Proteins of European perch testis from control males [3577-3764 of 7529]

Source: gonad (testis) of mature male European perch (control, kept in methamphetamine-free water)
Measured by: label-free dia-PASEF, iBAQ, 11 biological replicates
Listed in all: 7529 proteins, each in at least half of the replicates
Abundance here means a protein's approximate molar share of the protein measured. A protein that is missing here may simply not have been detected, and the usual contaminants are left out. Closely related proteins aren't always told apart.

{"gene or accession": "A0A6A5FBR0", "name": "Transmembrane and coiled-coil domain family 3", "share (ppm)": 10, "seen in": "9/11"}
{"gene or accession": "EPR50_G00088200", "name": "AN1-type domain-containing protein", "share (ppm)": 10, "seen in": "11/11"}
{"gene or accession": "A0A6A5EH24", "name": "FIP-RBD domain-containing protein", "share (ppm)": 10, "seen in": "11/11"}
{"gene or accession": "A0A6A5EYV3", "name": "E3 ubiquitin-protein ligase", "share (ppm)": 10, "seen in": "11/11"}
{"gene or accession": "A0A484D5D9", "name": "Protein kinase domain-containing protein", "share (ppm)": 10, "seen in": "11/11"}
{"gene or accession": "PFLUV_G00066380", "name": "tRNA (uracil(54)-C(5))-methyltransferase", "share (ppm)": 10, "seen in": "11/11"}
{"gene or accession": "PFLUV_G00236290", "name": "ADP-ribosylhydrolase ARH3", "share (ppm)": 10, "seen in": "11/11"}
{"gene or accession": "A0A6A5F6Z0", "name": "Glucocorticoid receptor", "share (ppm)": 10, "seen in": "11/11"}
{"gene or accession": "A0A484CIM5", "name": "Angiopoietin-1", "share (ppm)": 10, "seen in": "9/11"}
{"gene or accession": "A0A6A5DWP3", "name": "PH domain-containing protein", "share (ppm)": 10, "seen in": "11/11"}
{"gene or accession": "A0A6A5DVI0", "name": "Protein kinase domain-containing protein", "share (ppm)": 10, "seen in": "10/11"}
{"gene or accession": "A0A6A5EC83", "name": "Uncharacterized protein", "share (ppm)": 10, "seen in": "11/11"}
{"gene or accession": "A0A484CHT8", "name": "Histone acetyltransferase", "share (ppm)": 10, "seen in": "11/11"}
{"gene or accession": "A0A6A5ETB9", "name": "C2H2-type domain-containing protein", "share (ppm)": 10, "seen in": "11/11"}
{"gene or accession": "EPR50_G00079300", "name": "Hexosyltransferase", "share (ppm)": 10, "seen in": "9/11"}
{"gene or accession": "A0A6A5E9F9", "name": "LEM domain-containing protein", "share (ppm)": 10, "seen in": "11/11"}
{"gene or accession": "A0A484CI40", "name": "Kinesin motor domain-containing protein", "share (ppm)": 10, "seen in": "11/11"}
{"gene or accession": "PFLUV_G00040860", "name": "Interferon-induced GTP-binding protein Mx", "share (ppm)": 10, "seen in": "10/11"}
{"gene or accession": "A0A6A5EVZ7", "name": "Solute carrier family 12 member 7a", "share (ppm)": 10, "seen in": "11/11"}
{"gene or accession": "A0A6A5FN44", "name": "Coatomer subunit beta", "share (ppm)": 10, "seen in": "11/11"}
{"gene or accession": "A0A484D9M5", "name": "HAP1 N-terminal domain-containing protein", "share (ppm)": 10, "seen in": "10/11"}
{"gene or accession": "A0A6A5EI43", "name": "DBB domain-containing protein", "share (ppm)": 10, "seen in": "10/11"}
{"gene or accession": "PFLUV_G00079470", "name": "SMB domain-containing protein", "share (ppm)": 10, "seen in": "11/11"}
{"gene or accession": "PFLUV_G00229040", "name": "Fork-head domain-containing protein", "share (ppm)": 10, "seen in": "11/11"}
{"gene or accession": "A0A6A5EU61", "name": "SAFB-like transcription modulator", "share (ppm)": 10, "seen in": "11/11"}
{"gene or accession": "EPR50_G00041080", "name": "Cytohesin Ubiquitin Protein Inducing domain-containing protein", "share (ppm)": 10, "seen in": "11/11"}
{"gene or accession": "PFLUV_G00245930", "name": "SMP-LTD domain-containing protein", "share (ppm)": 10, "seen in": "11/11"}
{"gene or accession": "A0A6A5EEK2", "name": "Malonyl-CoA:ACP transacylase (MAT) domain-containing protein", "share (ppm)": 10, "seen in": "10/11"}
{"gene or accession": "A0A6A5FFD4", "name": "Arf-GAP with coiled-coil, ANK repeat and PH domain-containing protein", "share (ppm)": 10, "seen in": "11/11"}
{"gene or accession": "A0A484DHV3", "name": "Receptor ligand binding region domain-containing protein", "share (ppm)": 10, "seen in": "11/11"}
{"gene or accession": "A0A484CFI4", "name": "Hexosyltransferase", "share (ppm)": 10, "seen in": "8/11"}
{"gene or accession": "PFLUV_G00105200", "name": "Dihydrolipoamide acetyltransferase component of pyruvate dehydrogenase complex", "share (ppm)": 10, "seen in": "10/11"}
{"gene or accession": "EPR50_G00233220", "name": "Protein MCM10 homolog", "share (ppm)": 10, "seen in": "11/11"}
{"gene or accession": "PFLUV_G00274540", "name": "Uncharacterized protein", "share (ppm)": 10, "seen in": "8/11"}
{"gene or accession": "A0A6A5F1A1", "name": "RNA helicase", "share (ppm)": 10, "seen in": "11/11"}
{"gene or accession": "A0A484DCE7", "name": "EMI domain-containing protein", "share (ppm)": 10, "seen in": "11/11"}
{"gene or accession": "PFLUV_G00012400", "name": "IF rod domain-containing protein", "share (ppm)": 10, "seen in": "10/11"}
{"gene or accession": "A0A6A5DZM2", "name": "GBD/FH3 domain-containing protein", "share (ppm)": 10, "seen in": "11/11"}
{"gene or accession": "A0A484CXH5", "name": "5-phosphohydroxy-L-lysine phospho-lyase", "share (ppm)": 10, "seen in": "10/11"}
{"gene or accession": "A0A484CWN2", "name": "LIM interaction domain-containing protein", "share (ppm)": 10, "seen in": "10/11"}
{"gene or accession": "A0A484DA76", "name": "RGS domain-containing protein", "share (ppm)": 10, "seen in": "11/11"}
{"gene or accession": "A0A6A5FJN3", "name": "TELO2 interacting protein 2", "share (ppm)": 10, "seen in": "10/11"}
{"gene or accession": "PFLUV_G00197360", "name": "Multiple epidermal growth factor-like domains protein 10", "share (ppm)": 10, "seen in": "11/11"}
{"gene or accession": "PFLUV_G00119900", "name": "Winged helix Storkhead-box1 domain-containing protein", "share (ppm)": 10, "seen in": "11/11"}
{"gene or accession": "A0A6A5EU74", "name": "Nucleoporin NUP188", "share (ppm)": 10, "seen in": "11/11"}
{"gene or accession": "A0A484CF81", "name": "Arf-GAP domain-containing protein", "share (ppm)": 10, "seen in": "11/11"}
{"gene or accession": "PFLUV_G00060670", "name": "MBD domain-containing protein", "share (ppm)": 10, "seen in": "10/11"}
{"gene or accession": "PFLUV_G00184730", "name": "WH2 domain-containing protein", "share (ppm)": 10, "seen in": "11/11"}
{"gene or accession": "PFLUV_G00133650", "name": "Fibrillar collagen NC1 domain-containing protein", "share (ppm)": 10, "seen in": "11/11"}
{"gene or accession": "EPR50_G00031370", "name": "G-protein coupled receptors family 1 profile domain-containing protein", "share (ppm)": 10, "seen in": "9/11"}
{"gene or accession": "A0A6A5EXH7", "name": "t-SNARE coiled-coil homology domain-containing protein", "share (ppm)": 10, "seen in": "11/11"}
{"gene or accession": "A0A6A5E2W0", "name": "VWFA domain-containing protein", "share (ppm)": 10, "seen in": "11/11"}
{"gene or accession": "EPR50_G00016830", "name": "DNA polymerase theta", "share (ppm)": 10, "seen in": "11/11"}
{"gene or accession": "EPR50_G00165370", "name": "Uncharacterized protein", "share (ppm)": 10, "seen in": "11/11"}
{"gene or accession": "PFLUV_G00276870", "name": "Ig-like domain-containing protein", "share (ppm)": 10, "seen in": "11/11"}
{"gene or accession": "A0A484CVJ9", "name": "Multidrug resistance-associated protein 4", "share (ppm)": 10, "seen in": "10/11"}
{"gene or accession": "PFLUV_G00245250", "name": "FHA domain-containing protein", "share (ppm)": 10, "seen in": "11/11"}
{"gene or accession": "A0A6A5EER5", "name": "RING-type domain-containing protein", "share (ppm)": 10, "seen in": "9/11"}
{"gene or accession": "PFLUV_G00201440", "name": "Glutathione hydrolase", "share (ppm)": 10, "seen in": "10/11"}
{"gene or accession": "A0A6A5FLX2", "name": "Rootletin-like coiled-coil domain-containing protein", "share (ppm)": 10, "seen in": "11/11"}
{"gene or accession": "A0A6A5EQN7", "name": "Family with sequence similarity 114 member A2", "share (ppm)": 10, "seen in": "11/11"}
{"gene or accession": "EPR50_G00218410", "name": "Dynein heavy chain 9, axonemal", "share (ppm)": 10, "seen in": "11/11"}
{"gene or accession": "A0A6A5ECI9", "name": "Translation initiation factor eIF2B subunit delta", "share (ppm)": 10, "seen in": "9/11"}
{"gene or accession": "A0A484DQA2", "name": "DNA helicase", "share (ppm)": 10, "seen in": "11/11"}
{"gene or accession": "A0A484CQP3", "name": "SAM domain-containing protein", "share (ppm)": 10, "seen in": "11/11"}
{"gene or accession": "PFLUV_G00128150", "name": "DnaJ homolog subfamily C member 1", "share (ppm)": 10, "seen in": "11/11"}
{"gene or accession": "PFLUV_G00091680", "name": "Ig-like domain-containing protein", "share (ppm)": 10, "seen in": "11/11"}
{"gene or accession": "PFLUV_G00255380", "name": "Junctophilin", "share (ppm)": 10, "seen in": "11/11"}
{"gene or accession": "EPR50_G00127520", "name": "Nucleoporin NDC1", "share (ppm)": 10, "seen in": "11/11"}
{"gene or accession": "PFLUV_G00272410", "name": "PDZ domain-containing protein", "share (ppm)": 10, "seen in": "11/11"}
{"gene or accession": "A0A6A5EI06", "name": "SKICH domain-containing protein", "share (ppm)": 10, "seen in": "11/11"}
{"gene or accession": "PFLUV_G00134080", "name": "c-SKI SMAD4-binding domain-containing protein", "share (ppm)": 10, "seen in": "11/11"}
{"gene or accession": "A0A484C9R4", "name": "Histidine kinase/HSP90-like ATPase domain-containing protein", "share (ppm)": 10, "seen in": "10/11"}
{"gene or accession": "PFLUV_G00013860", "name": "Microtubule-associated tumor suppressor 1 homolog", "share (ppm)": 10, "seen in": "11/11"}
{"gene or accession": "PFLUV_G00043020", "name": "SKICH domain-containing protein", "share (ppm)": 10, "seen in": "9/11"}
{"gene or accession": "A0A6A5E823", "name": "Ubiquitin carboxyl-terminal hydrolase", "share (ppm)": 10, "seen in": "11/11"}
{"gene or accession": "A0A484CEN5", "name": "RRM domain-containing protein", "share (ppm)": 10, "seen in": "11/11"}
{"gene or accession": "PFLUV_G00085550", "name": "CID domain-containing protein", "share (ppm)": 9.9, "seen in": "11/11"}
{"gene or accession": "A0A484CKE5", "name": "Rab-GAP TBC domain-containing protein", "share (ppm)": 9.9, "seen in": "11/11"}
{"gene or accession": "EPR50_G00047680", "name": "Poly [ADP-ribose] polymerase", "share (ppm)": 9.9, "seen in": "11/11"}
{"gene or accession": "A0A6A5F4M6", "name": "SCL-interrupting locus protein", "share (ppm)": 9.9, "seen in": "11/11"}
{"gene or accession": "A0A484CU27", "name": "Rab proteins geranylgeranyltransferase component A", "share (ppm)": 9.9, "seen in": "10/11"}
{"gene or accession": "A0A6A5FIE1", "name": "PDZ domain-containing protein", "share (ppm)": 9.9, "seen in": "11/11"}
{"gene or accession": "A0A484CN45", "name": "Periostin", "share (ppm)": 9.9, "seen in": "11/11"}
{"gene or accession": "A0A6A5FIH1", "name": "UDENN domain-containing protein", "share (ppm)": 9.9, "seen in": "11/11"}
{"gene or accession": "A0A6A5F6D5", "name": "SAM domain-containing protein", "share (ppm)": 9.9, "seen in": "11/11"}
{"gene or accession": "A0A6A5FLY1", "name": "Sema domain-containing protein", "share (ppm)": 9.9, "seen in": "10/11"}
{"gene or accession": "PFLUV_G00079560", "name": "Protoporphyrinogen oxidase", "share (ppm)": 9.9, "seen in": "11/11"}
{"gene or accession": "PFLUV_G00068410", "name": "Hamartin-like", "share (ppm)": 9.9, "seen in": "11/11"}
{"gene or accession": "A0A6A5E6Y8", "name": "BTB domain-containing protein", "share (ppm)": 9.9, "seen in": "11/11"}
{"gene or accession": "A0A6A5FR53", "name": "BTB domain-containing protein", "share (ppm)": 9.9, "seen in": "10/11"}
{"gene or accession": "EPR50_G00155570", "name": "DAGKc domain-containing protein", "share (ppm)": 9.9, "seen in": "11/11"}
{"gene or accession": "PFLUV_G00086360", "name": "SH3 domain-containing protein", "share (ppm)": 9.9, "seen in": "11/11"}
{"gene or accession": "EPR50_G00090020", "name": "C2H2-type domain-containing protein", "share (ppm)": 9.9, "seen in": "11/11"}
{"gene or accession": "A0A6A5FRA1", "name": "Structural maintenance of chromosomes protein", "share (ppm)": 9.9, "seen in": "11/11"}
{"gene or accession": "PFLUV_G00264250", "name": "BPTI/Kunitz inhibitor domain-containing protein", "share (ppm)": 9.9, "seen in": "11/11"}
{"gene or accession": "A0A6A5F7X1", "name": "Homeobox domain-containing protein", "share (ppm)": 9.9, "seen in": "10/11"}
{"gene or accession": "A0A484DD93", "name": "Coiled-coil domain-containing protein 157", "share (ppm)": 9.9, "seen in": "10/11"}
{"gene or accession": "EPR50_G00235380", "name": "IQ calmodulin-binding motif-containing protein 1", "share (ppm)": 9.9, "seen in": "11/11"}
{"gene or accession": "PFLUV_G00037020", "name": "Protein kinase domain-containing protein", "share (ppm)": 9.9, "seen in": "11/11"}
{"gene or accession": "A0A6A5F3W8", "name": "Cullin family profile domain-containing protein", "share (ppm)": 9.9, "seen in": "11/11"}
{"gene or accession": "A0A6A5FCQ2", "name": "K Homology domain-containing protein", "share (ppm)": 9.8, "seen in": "11/11"}
{"gene or accession": "PFLUV_G00030100", "name": "RNA polymerase-associated protein LEO1", "share (ppm)": 9.8, "seen in": "11/11"}
{"gene or accession": "A0A484CRB7", "name": "PHD finger protein 14", "share (ppm)": 9.8, "seen in": "9/11"}
{"gene or accession": "A0A6A5EFW1", "name": "CIDE-N domain-containing protein", "share (ppm)": 9.8, "seen in": "8/11"}
{"gene or accession": "PFLUV_G00201300", "name": "Prion protein b", "share (ppm)": 9.8, "seen in": "10/11"}
{"gene or accession": "A0A6A5EXI1", "name": "TLDc domain-containing protein", "share (ppm)": 9.8, "seen in": "9/11"}
{"gene or accession": "PFLUV_G00238780", "name": "DUF4806 domain-containing protein", "share (ppm)": 9.8, "seen in": "10/11"}
{"gene or accession": "A0A6A5F3C7", "name": "PUM-HD domain-containing protein", "share (ppm)": 9.8, "seen in": "11/11"}
{"gene or accession": "A0A6A5E900", "name": "CAAX prenyl protease", "share (ppm)": 9.8, "seen in": "10/11"}
{"gene or accession": "EPR50_G00001970", "name": "RRM domain-containing protein", "share (ppm)": 9.8, "seen in": "9/11"}
{"gene or accession": "A0A6A5FDI8", "name": "BTB domain-containing protein", "share (ppm)": 9.8, "seen in": "8/11"}
{"gene or accession": "EPR50_G00031840", "name": "rhomboid protease", "share (ppm)": 9.8, "seen in": "11/11"}
{"gene or accession": "A0A6A5EGY0", "name": "protein kinase C", "share (ppm)": 9.8, "seen in": "9/11"}
{"gene or accession": "PFLUV_G00114940", "name": "PurE domain-containing protein", "share (ppm)": 9.8, "seen in": "11/11"}
{"gene or accession": "A0A6A5ED41", "name": "EF-hand domain-containing protein", "share (ppm)": 9.8, "seen in": "11/11"}
{"gene or accession": "A0A484CHV9", "name": "Major facilitator superfamily (MFS) profile domain-containing protein", "share (ppm)": 9.8, "seen in": "9/11"}
{"gene or accession": "PFLUV_G00172050", "name": "NACHT domain-containing protein", "share (ppm)": 9.8, "seen in": "11/11"}
{"gene or accession": "EPR50_G00085350", "name": "Seipin", "share (ppm)": 9.8, "seen in": "10/11"}
{"gene or accession": "EPR50_G00236840", "name": "R3H domain-containing protein", "share (ppm)": 9.8, "seen in": "11/11"}
{"gene or accession": "PFLUV_G00105080", "name": "Glutamate receptor", "share (ppm)": 9.8, "seen in": "11/11"}
{"gene or accession": "A0A6A5FGV0", "name": "Synaptic vesicle 2-related protein", "share (ppm)": 9.8, "seen in": "11/11"}
{"gene or accession": "EPR50_G00170450", "name": "J domain-containing protein", "share (ppm)": 9.8, "seen in": "11/11"}
{"gene or accession": "A0A6A5E1F9", "name": "Death domain-associated protein 6", "share (ppm)": 9.8, "seen in": "11/11"}
{"gene or accession": "EPR50_G00025680", "name": "hypoxia-inducible factor-proline dioxygenase", "share (ppm)": 9.8, "seen in": "10/11"}
{"gene or accession": "A0A6A5E4L5", "name": "Threonyl/alanyl tRNA synthetase SAD domain-containing protein", "share (ppm)": 9.8, "seen in": "11/11"}
{"gene or accession": "A0A484CQL5", "name": "Outer dense fiber protein 2-like", "share (ppm)": 9.8, "seen in": "11/11"}
{"gene or accession": "A0A484DLQ5", "name": "Uncharacterized protein", "share (ppm)": 9.8, "seen in": "10/11"}
{"gene or accession": "A0A6A5FDE6", "name": "non-specific protein-tyrosine kinase", "share (ppm)": 9.8, "seen in": "11/11"}
{"gene or accession": "A0A6A5FMC1", "name": "DH domain-containing protein", "share (ppm)": 9.7, "seen in": "11/11"}
{"gene or accession": "A0A484CXG0", "name": "Gamma-aminobutyric acid receptor subunit beta-2", "share (ppm)": 9.7, "seen in": "11/11"}
{"gene or accession": "A0A6A5FEL8", "name": "Replication factor C subunit 2", "share (ppm)": 9.7, "seen in": "9/11"}
{"gene or accession": "PFLUV_G00204440", "name": "non-specific serine/threonine protein kinase", "share (ppm)": 9.7, "seen in": "11/11"}
{"gene or accession": "A0A484D5K1", "name": "BTB domain-containing protein", "share (ppm)": 9.7, "seen in": "11/11"}
{"gene or accession": "A0A6A5ENW8", "name": "Kinesin light chain", "share (ppm)": 9.7, "seen in": "11/11"}
{"gene or accession": "A0A6A5EHB8", "name": "Splicing factor 3A subunit 1", "share (ppm)": 9.7, "seen in": "11/11"}
{"gene or accession": "A0A6A5DWP8", "name": "Transcription factor SOX-10", "share (ppm)": 9.7, "seen in": "11/11"}
{"gene or accession": "EPR50_G00092080", "name": "WH2 domain-containing protein", "share (ppm)": 9.7, "seen in": "11/11"}
{"gene or accession": "PFLUV_G00234680", "name": "Rho-GAP domain-containing protein", "share (ppm)": 9.7, "seen in": "11/11"}
{"gene or accession": "A0A484CTD6", "name": "G-protein-signaling modulator 2", "share (ppm)": 9.7, "seen in": "11/11"}
{"gene or accession": "A0A484CTL8", "name": "Angiomotin C-terminal domain-containing protein", "share (ppm)": 9.7, "seen in": "10/11"}
{"gene or accession": "A0A484C0M0", "name": "Cytoplasmic protein", "share (ppm)": 9.7, "seen in": "10/11"}
{"gene or accession": "A0A6A5DWT4", "name": "AIG1-type G domain-containing protein", "share (ppm)": 9.7, "seen in": "11/11"}
{"gene or accession": "A0A484DIT3", "name": "Coiled-coil domain-containing protein 9", "share (ppm)": 9.7, "seen in": "11/11"}
{"gene or accession": "A0A6A5FAS7", "name": "Terminal nucleotidyltransferase 5B", "share (ppm)": 9.7, "seen in": "10/11"}
{"gene or accession": "A0A484C917", "name": "Cytosolic carboxypeptidase-like protein 5", "share (ppm)": 9.7, "seen in": "11/11"}
{"gene or accession": "A0A6A5DY91", "name": "DUS-like FMN-binding domain-containing protein", "share (ppm)": 9.7, "seen in": "10/11"}
{"gene or accession": "PFLUV_G00173550", "name": "Phospholipase B-like", "share (ppm)": 9.7, "seen in": "9/11"}
{"gene or accession": "A0A484DCL7", "name": "U-box domain-containing protein", "share (ppm)": 9.7, "seen in": "10/11"}
{"gene or accession": "PFLUV_G00231660", "name": "Uncharacterized protein", "share (ppm)": 9.7, "seen in": "10/11"}
{"gene or accession": "PFLUV_G00264350", "name": "C3HC-type domain-containing protein", "share (ppm)": 9.7, "seen in": "11/11"}
{"gene or accession": "PFLUV_G00249240", "name": "CCHC-type domain-containing protein", "share (ppm)": 9.7, "seen in": "11/11"}
{"gene or accession": "PFLUV_G00147130", "name": "Interphotoreceptor matrix proteoglycan 2", "share (ppm)": 9.7, "seen in": "11/11"}
{"gene or accession": "A0A6A5EYQ6", "name": "dipeptidyl-peptidase IV", "share (ppm)": 9.7, "seen in": "11/11"}
{"gene or accession": "A0A6A5F3S4", "name": "Coiled-coil domain-containing protein 80", "share (ppm)": 9.7, "seen in": "11/11"}
{"gene or accession": "A0A6A5EBC3", "name": "Exosome complex exonuclease RRP44", "share (ppm)": 9.7, "seen in": "11/11"}
{"gene or accession": "A0A484CKU1", "name": "Zinc transporter ZIP4", "share (ppm)": 9.7, "seen in": "10/11"}
{"gene or accession": "EPR50_G00164160", "name": "NACHT, LRR and PYD domains-containing protein 12-like", "share (ppm)": 9.7, "seen in": "10/11"}
{"gene or accession": "A0A6A5DV54", "name": "Serine/threonine-protein kinase receptor", "share (ppm)": 9.7, "seen in": "11/11"}
{"gene or accession": "A0A484CCZ8", "name": "Brain-enriched guanylate kinase-associated protein", "share (ppm)": 9.7, "seen in": "11/11"}
{"gene or accession": "A0A6A5FFG2", "name": "Rabphilin-3A", "share (ppm)": 9.6, "seen in": "11/11"}
{"gene or accession": "PFLUV_G00049050", "name": "Coiled-coil domain-containing protein 71", "share (ppm)": 9.6, "seen in": "10/11"}
{"gene or accession": "A0A6A5EI10", "name": "Inhibitory synaptic factor 2A", "share (ppm)": 9.6, "seen in": "11/11"}
{"gene or accession": "PFLUV_G00052850", "name": "DUF4708 domain-containing protein", "share (ppm)": 9.6, "seen in": "10/11"}
{"gene or accession": "A0A6A5DVD1", "name": "PPM-type phosphatase domain-containing protein", "share (ppm)": 9.6, "seen in": "11/11"}
{"gene or accession": "PFLUV_G00061070", "name": "tRNA (34-2'-O)-methyltransferase regulator WDR6", "share (ppm)": 9.6, "seen in": "11/11"}
{"gene or accession": "A0A6A5E2H1", "name": "Zinc finger CCCH domain-containing protein 14", "share (ppm)": 9.6, "seen in": "10/11"}
{"gene or accession": "A0A6A5DWI5", "name": "non-specific serine/threonine protein kinase", "share (ppm)": 9.6, "seen in": "11/11"}
{"gene or accession": "A0A6A5F700", "name": "DH domain-containing protein", "share (ppm)": 9.6, "seen in": "11/11"}
{"gene or accession": "A0A6A5E711", "name": "Ig-like domain-containing protein", "share (ppm)": 9.6, "seen in": "11/11"}
{"gene or accession": "EPR50_G00062120", "name": "E3 ubiquitin-protein ligase CBL", "share (ppm)": 9.6, "seen in": "8/11"}
{"gene or accession": "EPR50_G00005500", "name": "DEP domain-containing protein 7", "share (ppm)": 9.6, "seen in": "9/11"}
{"gene or accession": "A0A484CXL5", "name": "V-type proton ATPase subunit a", "share (ppm)": 9.6, "seen in": "10/11"}
{"gene or accession": "A0A484DAS4", "name": "PH domain-containing protein", "share (ppm)": 9.6, "seen in": "10/11"}
{"gene or accession": "A0A6A5EUH8", "name": "protein-serine/threonine phosphatase", "share (ppm)": 9.6, "seen in": "11/11"}
{"gene or accession": "A0A6A5EVE9", "name": "ubiquitinyl hydrolase 1", "share (ppm)": 9.6, "seen in": "11/11"}
{"gene or accession": "A0A484CCQ9", "name": "RING-type domain-containing protein", "share (ppm)": 9.6, "seen in": "11/11"}
{"gene or accession": "PFLUV_G00038650", "name": "C1q domain-containing protein", "share (ppm)": 9.6, "seen in": "11/11"}
{"gene or accession": "A0A6A5F219", "name": "G-protein coupled receptors family 1 profile domain-containing protein", "share (ppm)": 9.6, "seen in": "10/11"}
{"gene or accession": "EPR50_G00122700", "name": "C1q domain-containing protein", "share (ppm)": 9.6, "seen in": "10/11"}
{"gene or accession": "EPR50_G00021160", "name": "Integrase catalytic domain-containing protein", "share (ppm)": 9.6, "seen in": "11/11"}
{"gene or accession": "PFLUV_G00174110", "name": "Neuronal pentraxin receptor a", "share (ppm)": 9.6, "seen in": "11/11"}
{"gene or accession": "A0A484DBP0", "name": "Sema domain-containing protein", "share (ppm)": 9.6, "seen in": "11/11"}
{"gene or accession": "EPR50_G00068360", "name": "Microtubule actin crosslinking factor 1", "share (ppm)": 9.6, "seen in": "11/11"}
{"gene or accession": "A0A6A5EYU0", "name": "1,4-alpha-glucan branching enzyme", "share (ppm)": 9.6, "seen in": "11/11"}
{"gene or accession": "PFLUV_G00053440", "name": "Cyclin-T1", "share (ppm)": 9.6, "seen in": "11/11"}
{"gene or accession": "A0A6A5EVI4", "name": "AIG1-type G domain-containing protein", "share (ppm)": 9.6, "seen in": "11/11"}
{"gene or accession": "A0A484D2P8", "name": "Tight junction protein ZO-1-like", "share (ppm)": 9.6, "seen in": "11/11"}